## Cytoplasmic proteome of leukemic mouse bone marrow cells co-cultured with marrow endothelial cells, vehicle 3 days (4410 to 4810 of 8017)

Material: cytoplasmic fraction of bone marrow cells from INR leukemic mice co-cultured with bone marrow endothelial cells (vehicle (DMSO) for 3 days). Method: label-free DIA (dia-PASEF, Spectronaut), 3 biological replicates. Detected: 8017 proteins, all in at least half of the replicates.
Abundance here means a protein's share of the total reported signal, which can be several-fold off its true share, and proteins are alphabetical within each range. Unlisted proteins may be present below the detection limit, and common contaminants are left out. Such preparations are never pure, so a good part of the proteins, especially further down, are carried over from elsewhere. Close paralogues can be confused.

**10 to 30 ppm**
  Abhd11 (sn-1-specific diacylglycerol lipase ABHD11)
  Abt1 (Activator of basal transcription 1)
  Accs (1-aminocyclopropane-1-carboxylate synthase-like protein 1)
  Acsbg1 (Long-chain-fatty-acid--CoA ligase ACSBG1)
  Acsl5 (Long-chain-fatty-acid--CoA ligase 5)
  Adgrg1 (Adhesion G-protein coupled receptor G1)
  Adnp (Activity-dependent neuroprotector homeobox protein)
  Afg1l (AFG1-like ATPase)
  Agtpbp1 (Cytosolic carboxypeptidase 1)
  Aif1l (Allograft inflammatory factor 1-like)
  Akt3 (RAC-gamma serine/threonine-protein kinase)
  Alkbh8 (tRNA (carboxymethyluridine(34)-5-O)-methyltransferase ALKBH8)
  Ankrd11 (Ankyrin repeat domain-containing protein 11)
  Ankrd39 (Ankyrin repeat domain-containing protein 39)
  Ano6 (Anoctamin-6)
  Ap4b1 (AP-4 complex subunit beta-1)
  Ap5z1 (AP-5 complex subunit zeta-1)
  Appbp2 (Amyloid protein-binding protein 2)
  Arhgap21 (Rho GTPase-activating protein 21)
  Arl2bp (ADP-ribosylation factor-like protein 2-binding protein)
  Armc1 (Armadillo repeat-containing protein 1)
  Armcx3 (Armadillo repeat-containing X-linked protein 3)
  Atf7ip (Activating transcription factor 7-interacting protein 1)
  Atg10 (Ubiquitin-like-conjugating enzyme ATG10)
  Atp5pd (ATP synthase peripheral stalk subunit d, mitochondrial)
  Atxn1l (Ataxin-1-like)
  Bak1 (Bcl-2 homologous antagonist/killer)
  Bcl2l14 (Apoptosis facilitator Bcl-2-like protein 14)
  Birc2 (Baculoviral IAP repeat-containing protein 2)
  Bpnt2 (Golgi-resident adenosine 3',5'-bisphosphate 3'-phosphatase)
  Brd7 (Bromodomain-containing protein 7)
  Brix1 (Ribosome biogenesis protein BRX1 homolog)
  Brms1 (Breast cancer metastasis-suppressor 1 homolog)
  Btbd9 (BTB/POZ domain-containing protein 9)
  C1d (Nuclear nucleic acid-binding protein C1D)
  Calcrl (Calcitonin gene-related peptide type 1 receptor)
  Capn7 (Calpain-7)
  Ccr2 (C-C chemokine receptor type 2)
  Cd180 (CD180 antigen)
  Cdc42ep4 (Cdc42 effector protein 4)
  Cdca8 (Borealin)
  Cdh5 (Cadherin-5)
  Cemip2 (Cell surface hyaluronidase)
  Cenatac (Centrosomal AT-AC splicing factor)
  Cep170b (Centrosomal protein of 170 kDa protein B)
  Chchd2 (Coiled-coil-helix-coiled-coil-helix domain-containing protein 2)
  Churc1 (Protein Churchill)
  Clasrp (CLK4-associating serine/arginine rich protein)
  Clic5 (Chloride intracellular channel protein 5)
  Clybl (Citramalyl-CoA lyase, mitochondrial)
  Cnot6 (CCR4-NOT transcription complex subunit 6)
  Cnpy3 (Protein canopy homolog 3)
  Coil (Coilin)
  Cox5b (Cytochrome c oxidase subunit 5B, mitochondrial)
  Cpeb2 (Cytoplasmic polyadenylation element-binding protein 2)
  Crcp (DNA-directed RNA polymerase III subunit RPC9)
  Cry1 (Cryptochrome-1)
  Cryab (Alpha-crystallin B chain)
  Csnk1e (Casein kinase I isoform epsilon)
  Csrp2 (Cysteine and glycine-rich protein 2)
  Cstf2t (Cleavage stimulation factor subunit 2 tau variant)
  Ctnna2 (Catenin alpha-2)
  Cttnbp2nl (CTTNBP2 N-terminal-like protein)
  Cul9 (Cullin-9)
  Custos (Protein CUSTOS)
  Cwf19l2 (CWF19-like protein 2)
  Ddah1 (N(G),N(G)-dimethylarginine dimethylaminohydrolase 1)
  Ddx11 (ATP-dependent DNA helicase DDX11)
  Dgkd (Diacylglycerol kinase delta)
  Diaph3 (Protein diaphanous homolog 3)
  Dis3l (DIS3-like exonuclease 1)
  Dmxl1 (DmX-like protein 1)
  Dnm3 (Dynamin-3)
  Dnttip1 (Deoxynucleotidyltransferase terminal-interacting protein 1)
  Dnttip2 (Deoxynucleotidyltransferase terminal-interacting protein 2)
  Dus1l (tRNA-dihydrouridine(16/17) synthase [NAD(P)(+)]-like)
  Dzip3 (E3 ubiquitin-protein ligase DZIP3)
  Ece1 (Endothelin-converting enzyme 1)
  Eef1akmt4 (EEF1A lysine methyltransferase 4)
  Emc10 (ER membrane protein complex subunit 10)
  Emc8 (ER membrane protein complex subunit 8)
  Endog (Endonuclease G, mitochondrial)
  Enkd1 (Enkurin domain-containing protein 1)
  Enpp4 (Bis(5'-adenosyl)-triphosphatase enpp4)
  Epg5 (Ectopic P granules protein 5 homolog)
  Ermp1 (Endoplasmic reticulum metallopeptidase 1)
  Espl1 (Separin)
  Ets1 (Protein C-ets-1)
  Evl (Ena/VASP-like protein)
  Fam111a (Serine protease FAM111A)
  Fam117b (Protein FAM117B)
  Fam118a (Protein FAM118A)
  Fam193a (Protein FAM193A)
  Farp1 (FERM, ARHGEF and pleckstrin domain-containing protein 1)
  Fbxo38 (F-box only protein 38)
  Fcer1g (High affinity immunoglobulin epsilon receptor subunit gamma)
  Fcgr2 (Low affinity immunoglobulin gamma Fc region receptor II)
  Fgd2 (FYVE, RhoGEF and PH domain-containing protein 2)
  Fgd4 (FYVE, RhoGEF and PH domain-containing protein 4)
  Fgfr1op2 (FGFR1 oncogene partner 2 homolog)
  Filip1l (Filamin A-interacting protein 1-like)
  Fkbp8 (Peptidyl-prolyl cis-trans isomerase FKBP8)
  Fn1 (Fibronectin)
  Fosl2 (Fos-related antigen 2)
  Fra10ac1 (Protein FRA10AC1 homolog)
  Fut8 (Alpha-(1,6)-fucosyltransferase)
  Gab2 (GRB2-associated-binding protein 2)
  Galm (Galactose mutarotase)
  Galnt1 (Polypeptide N-acetylgalactosaminyltransferase 1)
  Gan (Gigaxonin)
  Gbp5 (Guanylate-binding protein 5)
  Gdap2 (Ganglioside-induced differentiation-associated protein 2)
  Gemin8 (Gem-associated protein 8)
  Ggnbp2 (Gametogenetin-binding protein 2)
  Ggps1 (Geranylgeranyl pyrophosphate synthase)
  Gigyf1 (GRB10-interacting GYF protein 1)
  Gkap1 (G kinase-anchoring protein 1)
  Gna14 (Guanine nucleotide-binding protein subunit alpha-14)
  Gnaq (Guanine nucleotide-binding protein G(q) subunit alpha)
  Gnb1 (Guanine nucleotide-binding protein G(I)/G(S)/G(T) subunit beta-1)
  Golga5 (Golgin subfamily A member 5)
  Gpbp1 (Vasculin)
  Gskip (GSK3B-interacting protein)
  Gtf2h2 (General transcription factor IIH subunit 2)
  Gtpbp2 (GTP-binding protein 2)
  H6pd (GDH/6PGL endoplasmic bifunctional protein)
  Hhex (Hematopoietically-expressed homeobox protein Hhex)
  Hint2 (Adenosine 5'-monophosphoramidase HINT2)
  Hmgn2 (Non-histone chromosomal protein HMG-17)
  Hoxc8 (Homeobox protein Hox-C8)
  Hps1 (BLOC-3 complex member HPS1)
  Hps4 (BLOC-3 complex member HPS4)
  Hsd17b7 (3-keto-steroid reductase/17-beta-hydroxysteroid dehydrogenase 7)
  Ifi203 (Interferon-activable protein 203)
  Ifi204 (Interferon-activable protein 204)
  Iftap (Intraflagellar transport-associated protein)
  Ikzf1 (DNA-binding protein Ikaros)
  Ilrun (Protein ILRUN)
  Impact (Protein IMPACT)
  Ing4 (Inhibitor of growth protein 4)
  Ints2 (Integrator complex subunit 2)
  Isca2 (Iron-sulfur cluster assembly 2 homolog, mitochondrial)
  Itgb7 (Integrin beta-7)
  Jak2 (Tyrosine-protein kinase JAK2)
  Jmy (Junction-mediating and -regulatory protein)
  Kdm8 (Bifunctional peptidase and arginyl-hydroxylase JMJD5)
  Kif3a (Kinesin-like protein KIF3A)
  Kit (Mast/stem cell growth factor receptor Kit)
  Klhdc2 (Kelch domain-containing protein 2)
  Klhdc3 (Kelch domain-containing protein 3)
  Klhl22 (Kelch-like protein 22)
  Kmt2d (Histone-lysine N-methyltransferase 2D)
  Knl1 (Outer kinetochore KNL1 complex subunit KNL1)
  Kras (GTPase KRas)
  Krit1 (Krev interaction trapped protein 1)
  Krr1 (KRR1 small subunit processome component homolog)
  Leng1 (Leukocyte receptor cluster member 1 homolog)
  Leng8 (Leukocyte receptor cluster member 8 homolog)
  Llgl1 (Lethal(2) giant larvae protein homolog 1)
  Lpcat3 (Lysophospholipid acyltransferase 5)
  Lsm10 (U7 snRNA-associated Sm-like protein LSm10)
  Macrod1 (ADP-ribose glycohydrolase MACROD1)
  Mad2l1bp (MAD2L1-binding protein)
  Mak16 (Protein MAK16 homolog)
  Man1b1 (Endoplasmic reticulum mannosyl-oligosaccharide 1,2-alpha-mannosidase)
  Map2k5 (Dual specificity mitogen-activated protein kinase kinase 5)
  Map4k2 (Mitogen-activated protein kinase kinase kinase kinase 2)
  Mapkapk5 (MAP kinase-activated protein kinase 5)
  Mastl (Serine/threonine-protein kinase greatwall)
  Mcm9 (DNA helicase MCM9)
  Mecp2 (Methyl-CpG-binding protein 2)
  Med24 (Mediator of RNA polymerase II transcription subunit 24)
  Med28 (Mediator of RNA polymerase II transcription subunit 28)
  Med7 (Mediator of RNA polymerase II transcription subunit 7)
  Men1 (Menin)
  Mettl18 (Histidine protein methyltransferase 1 homolog)
  Mgst1 (Microsomal glutathione S-transferase 1)
  Mib2 (E3 ubiquitin-protein ligase MIB2)
  Mif4gd (MIF4G domain-containing protein)
  Milr1 (Allergin-1)
  Mmtag2 (Multiple myeloma tumor-associated protein 2 homolog)
  Mocs2 (Molybdopterin synthase catalytic subunit)
  Mthfd2 (Bifunctional methylenetetrahydrofolate dehydrogenase/cyclohydrolase, mitochondrial)
  Myh10 (Myosin-10)
  Myo1e (Unconventional myosin-Ie)
  Nab1 (NGFI-A-binding protein 1)
  Nbr1 (Next to BRCA1 gene 1 protein)
  Ncbp3 (Nuclear cap-binding protein subunit 3)
  Ncln (BOS complex subunit NCLN)
  Ndufab1 (Acyl carrier protein, mitochondrial)
  Ndufs1 (NADH-ubiquinone oxidoreductase 75 kDa subunit, mitochondrial)
  Nfatc2 (Nuclear factor of activated T-cells, cytoplasmic 2)
  Nfatc3 (Nuclear factor of activated T-cells, cytoplasmic 3)
  Nfic (Nuclear factor 1 C-type)
  Nhlrc3 (NHL repeat-containing protein 3)
  Nlrp1a (NACHT, LRR and PYD domains-containing protein 1a)
  Nlrp3 (NACHT, LRR and PYD domains-containing protein 3)
  Nme4 (Nucleoside diphosphate kinase, mitochondrial)
  Nol6 (Nucleolar protein 6)
  Nom1 (Nucleolar MIF4G domain-containing protein 1)
  Nova2 (RNA-binding protein Nova-2)
  Nsmce1 (Non-structural maintenance of chromosomes element 1 homolog)
  Nusap1 (Nucleolar and spindle-associated protein 1)
  Nxt1 (NTF2-related export protein 1)
  Ogfrl1 (Opioid growth factor receptor-like protein 1)
  Orc6 (Origin recognition complex subunit 6)
  Oxa1l (Mitochondrial inner membrane protein OXA1L)
  P2rx4 (P2X purinoceptor 4)
  Pacs2 (Phosphofurin acidic cluster sorting protein 2)
  Pagr1a (PAXIP1-associated glutamate-rich protein 1A)
  Palm (Paralemmin-1)
  Papolg (Poly(A) polymerase gamma)
  Pcbd1 (Pterin-4-alpha-carbinolamine dehydratase)
  Pcp4l1 (Purkinje cell protein 4-like protein 1)
  Pcyox1 (Prenylcysteine oxidase 1)
  Pdcd11 (Protein RRP5 homolog)
  Peak1 (Inactive tyrosine-protein kinase PEAK1)
  Pex26 (Peroxisome assembly protein 26)
  Pex39 (Peroxisomal biogenesis factor 39)
  Pex7 (Peroxisomal targeting signal 2 receptor)
  Phf2 (Lysine-specific demethylase PHF2)
  Phf23 (PHD finger protein 23)
  Phldb1 (Pleckstrin homology-like domain family B member 1)
  Pi15 (Peptidase inhibitor 15)
  Pik3cb (Phosphatidylinositol 4,5-bisphosphate 3-kinase catalytic subunit beta isoform)
  Pik3r2 (Phosphatidylinositol 3-kinase regulatory subunit beta)
  Pitpnc1 (Cytoplasmic phosphatidylinositol transfer protein 1)
  Plekha3 (Pleckstrin homology domain-containing family A member 3)
  Plekhf1 (Pleckstrin homology domain-containing family F member 1)
  Plekhm1 (Pleckstrin homology domain-containing family M member 1)
  Pogz (Pogo transposable element with ZNF domain)
  Polr1h (DNA-directed RNA polymerase I subunit RPA12)
  Polr3k (DNA-directed RNA polymerase III subunit RPC10)
  Pop7 (Ribonuclease P protein subunit p20)
  Ppl (Periplakin)
  Psmc3ip (Homologous-pairing protein 2 homolog)
  Pycr2 (Pyrroline-5-carboxylate reductase 2)
  Q8C3W1 (Uncharacterized protein C1orf198 homolog)
  Q9CR55 (UPF0547 protein C16orf87 homolog)
  R3hcc1 (R3H and coiled-coil domain-containing protein 1)
  Rab28 (Ras-related protein Rab-28)
  Rab4a (Ras-related protein Rab-4A)
  Rad17 (Cell cycle checkpoint protein RAD17)
  Rad51d (DNA repair protein RAD51 homolog 4)
  Rad9a (Cell cycle checkpoint control protein RAD9A)
  Rap2b (Ras-related protein Rap-2b)
  Rb1 (Retinoblastoma-associated protein)
  Rbl2 (Retinoblastoma-like protein 2)
  Rbm43 (RNA-binding protein 43)
  Rbsn (Rabenosyn-5)
  Rccd1 (RCC1 domain-containing protein 1)
  Rfx5 (DNA-binding protein Rfx5)
  Rlig1 (RNA ligase 1)
  Rmdn1 (Regulator of microtubule dynamics protein 1)
  Rnf13 (E3 ubiquitin-protein ligase RNF13)
  Rpp14 (Ribonuclease P protein subunit p14)
  Rrm2b (Ribonucleoside-diphosphate reductase subunit M2 B)
  Rrs1 (Ribosome biogenesis regulatory protein homolog)
  Rsl24d1 (Probable ribosome biogenesis protein RLP24)
  S100a1 (Protein S100-A1)
  Sac3d1 (SAC3 domain-containing protein 1)
  Scyl3 (Protein-associating with the carboxyl-terminal domain of ezrin)
  Secisbp2l (Selenocysteine insertion sequence-binding protein 2-like)
  Senp7 (Sentrin-specific protease 7)
  Sestd1 (SEC14 domain and spectrin repeat-containing protein 1)
  Setd2 (Histone-lysine N-methyltransferase SETD2)
  Siae (Sialate O-acetylesterase)
  Sirt5 (NAD-dependent protein deacylase sirtuin-5, mitochondrial)
  Slc25a1 (Tricarboxylate transport protein, mitochondrial)
  Slc25a24 (Mitochondrial adenyl nucleotide antiporter SLC25A24)
  Slc29a1 (Equilibrative nucleoside transporter 1)
  Slc31a1 (High affinity copper uptake protein 1)
  Slc35b2 (Adenosine 3'-phospho 5'-phosphosulfate transporter 1)
  Slc6a6 (Sodium- and chloride-dependent taurine transporter)
  Smurf2 (E3 ubiquitin-protein ligase SMURF2)
  Snx20 (Sorting nexin-20)
  Spty2d1 (Protein SPT2 homolog)
  Srgap3 (SLIT-ROBO Rho GTPase-activating protein 3)
  Stambpl1 (AMSH-like protease)
  Stk38l (Serine/threonine-protein kinase 38-like)
  Stx6 (Syntaxin-6)
  Stxbp3 (Syntaxin-binding protein 3)
  Surf2 (Surfeit locus protein 2)
  Syce2 (Synaptonemal complex central element protein 2)
  Syf2 (Pre-mRNA-splicing factor SYF2)
  Tango2 (Transport and Golgi organization 2 homolog)
  Taok2 (Serine/threonine-protein kinase TAO2)
  Tbc1d4 (TBC1 domain family member 4)
  Tec (Tyrosine-protein kinase Tec)
  Tecpr1 (Tectonin beta-propeller repeat-containing protein 1)
  Tfeb (Transcription factor EB)
  Thap11 (THAP domain-containing protein 11)
  Thoc3 (THO complex subunit 3)
  Thoc5 (THO complex subunit 5 homolog)
  Timm8b (Mitochondrial import inner membrane translocase subunit Tim8 B)
  Tmem106a (Transmembrane protein 106A)
  Tmem106b (Transmembrane protein 106B)
  Tmem30a (Cell cycle control protein 50A)
  Tomm70 (Mitochondrial import receptor subunit TOM70)
  Tonsl (Tonsoku-like protein)
  Traf3 (TNF receptor-associated factor 3)
  Traf3ip2 (E3 ubiquitin ligase TRAF3IP2)
  Traf7 (E3 ubiquitin-protein ligase TRAF7)
  Trdmt1 (tRNA (cytosine(38)-C(5))-methyltransferase)
  Trmt44 (Probable tRNA (uracil-O(2)-)-methyltransferase)
  Trub1 (Pseudouridylate synthase TRUB1)
  Tspan9 (Tetraspanin-9)
  Ttc12 (Tetratricopeptide repeat protein 12)
  Ttc9 (Tetratricopeptide repeat protein 9A)
  Ttc9c (Tetratricopeptide repeat protein 9C)
  Tubgcp5 (Gamma-tubulin complex component 5)
  Txnip (Thioredoxin-interacting protein)
  Txnl4b (Thioredoxin-like protein 4B)
  Ube2q2 (Ubiquitin-conjugating enzyme E2 Q2)
  Ulk1 (Serine/threonine-protein kinase ULK1)
  Ulk3 (Serine/threonine-protein kinase ULK3)
  Upp1 (Uridine phosphorylase 1)
  Utp4 (U3 small nucleolar RNA-associated protein 4 homolog)
  Wdr13 (WD repeat-containing protein 13)
  Xiap (E3 ubiquitin-protein ligase XIAP)
  Yipf5 (Protein YIPF5)
  Yju2 (Splicing factor YJU2)
  Yod1 (Ubiquitin thioesterase OTU1)
  Zbed3 (Zinc finger BED domain-containing protein 3)
  Zc3h13 (Zinc finger CCCH domain-containing protein 13)
  Zc4h2 (Zinc finger C4H2 domain-containing protein)
  Zcchc17 (Zinc finger CCHC domain-containing protein 17)
  Zeb2 (Zinc finger E-box-binding homeobox 2)
  Zfyve1 (Zinc finger FYVE domain-containing protein 1)
  Zmiz1 (Zinc finger MIZ domain-containing protein 1)
  Znf830 (Zinc finger protein 830)
  Znhit6 (Box C/D snoRNA protein 1)

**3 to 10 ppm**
  Adat3 (Probable inactive tRNA-specific adenosine deaminase-like protein 3)
  Adgrf5 (Adhesion G protein-coupled receptor F5)
  Aida (Axin interactor, dorsalization-associated protein)
  Anapc10 (Anaphase-promoting complex subunit 10)
  Ap4e1 (AP-4 complex subunit epsilon-1)
  Arap2 (Arf-GAP with Rho-GAP domain, ANK repeat and PH domain-containing protein 2)
  Ark2n (Protein ARK2N)
  Arl6ip1 (ADP-ribosylation factor-like protein 6-interacting protein 1)
  Atl2 (Atlastin-2)
  Atp2c1 (Calcium-transporting ATPase type 2C member 1)
  Baiap2 (BAR/IMD domain-containing adapter protein 2)
  Ca5b (Carbonic anhydrase 5B, mitochondrial)
  Castor2 (Cytosolic arginine sensor for mTORC1 subunit 2)
  Ccna2 (Cyclin-A2)
  Cgas (Cyclic GMP-AMP synthase)
  Ckap2 (Cytoskeleton-associated protein 2)
  Cmip (C-Maf-inducing protein)
  Creb1 (Cyclic AMP-responsive element-binding protein 1)
  Csnk1g3 (Casein kinase I isoform gamma-3)
  Emc1 (ER membrane protein complex subunit 1)
  Emilin1 (EMILIN-1)
  Fam151b (Protein FAM151B)
  Fermt2 (Fermitin family homolog 2)
  Fez2 (Fasciculation and elongation protein zeta-2)
  Fiz1 (Flt3-interacting zinc finger protein 1)
  Ints8 (Integrator complex subunit 8)
  Iqsec2 (IQ motif and SEC7 domain-containing protein 2)
  Klc3 (Kinesin light chain 3)
  Kyat1 (Kynurenine--oxoglutarate transaminase 1)
  Lamtor5 (Ragulator complex protein LAMTOR5)
  Lrp1 (Prolow-density lipoprotein receptor-related protein 1)
  Lrsam1 (E3 ubiquitin-protein ligase LRSAM1)
  Mapk6 (Mitogen-activated protein kinase 6)
  Morc2a (ATPase MORC2A)
  Mtch2 (Mitochondrial carrier homolog 2)
  Myo6 (Unconventional myosin-VI)
  Nckipsd (NCK-interacting protein with SH3 domain)
  Ncoa7 (Nuclear receptor coactivator 7)
  Neurl4 (Neuralized-like protein 4)
  Nlrp10 (NACHT, LRR and PYD domains-containing protein 10)
  Nt5dc3 (5'-nucleotidase domain-containing protein 3)
  Pdk1 ([Pyruvate dehydrogenase (acetyl-transferring)] kinase isozyme 1, mitochondrial)
  Peli1 (E3 ubiquitin-protein ligase pellino homolog 1)
  Pip4p2 (Type 2 phosphatidylinositol 4,5-bisphosphate 4-phosphatase)
  Plaat3 (Phospholipase A and acyltransferase 3)
  Ppfia3 (Liprin-alpha-3)
  Ptpn1 (Tyrosine-protein phosphatase non-receptor type 1)
  Pyroxd1 (Pyridine nucleotide-disulfide oxidoreductase domain-containing protein 1)
  Rad54l2 (Helicase ARIP4)
  Rnaseh1 (Ribonuclease H1)
  Rrn3 (RNA polymerase I-specific transcription initiation factor RRN3)
  Samm50 (Sorting and assembly machinery component 50 homolog)
  Sfxn1 (Sideroflexin-1)
  Siva1 (Apoptosis regulatory protein Siva)
  Sos2 (Son of sevenless homolog 2)
  Spc25 (Kinetochore protein Spc25)
  Spg11 (Spatacsin)
  Taf8 (Transcription initiation factor TFIID subunit 8)
  Tatdn1 (Deoxyribonuclease TATDN1)
  Tm9sf3 (Transmembrane 9 superfamily member 3)
  Trim3 (Tripartite motif-containing protein 3)
  Ttc39b (Tetratricopeptide repeat protein 39B)
  Ubp1 (Upstream-binding protein 1)
  Uqcrc2 (Cytochrome b-c1 complex subunit 2, mitochondrial)
  Utp14b (U3 small nucleolar RNA-associated protein 14 homolog B)
  Vav2 (Guanine nucleotide exchange factor VAV2)
  Vps13b (Intermembrane lipid transfer protein VPS13B)
  Xpc (DNA repair protein complementing XP-C cells homolog)
  Zftraf1 (Zinc finger TRAF-type-containing protein 1)